**PP_4314 (CENP-V/GFA domain-containing protein), Pseudomonas putida [Q88EY6]**

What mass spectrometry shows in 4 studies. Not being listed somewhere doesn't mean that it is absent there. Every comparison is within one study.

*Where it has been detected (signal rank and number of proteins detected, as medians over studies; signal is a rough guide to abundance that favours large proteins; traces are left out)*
• cultured cells: #1800 of 2900 (2 studies, 1500 to 2100)

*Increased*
• Pseudomonas putida KT2440 engineered strain 2595 | 24 h vs 8 h in deepwell plates | 1.7-fold (n=3)
• Pseudomonas putida KT2440 engineered strain 2595 | 48 h vs 8 h in deepwell plates | 1.8-fold (n=3)

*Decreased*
• engineered Pseudomonas putida KT2440 strain grown in M9 minimal medium | L-malate added to D-alanine vs D-alanine alone | 1.9-fold (n=3)